Kinesin-like protein (CHLRE_02g073750v5) in Chlamydomonas reinhardtii

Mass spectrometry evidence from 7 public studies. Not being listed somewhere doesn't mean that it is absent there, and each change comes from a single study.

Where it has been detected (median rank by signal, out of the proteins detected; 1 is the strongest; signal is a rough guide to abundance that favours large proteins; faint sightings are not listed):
  cultured cells	rank 1300 of 2700 (5 studies, 1300 to 3000)

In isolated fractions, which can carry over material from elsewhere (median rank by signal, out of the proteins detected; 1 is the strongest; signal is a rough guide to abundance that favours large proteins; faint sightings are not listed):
  cilia	rank 53 of 1100 (1 study)

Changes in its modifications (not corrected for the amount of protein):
  S457 phosphorylation (CHLRE_02g073750v5): PetD ΔN vs wild type, in Chlamydomonas reinhardtii cells: 2.1-fold lower (n=4)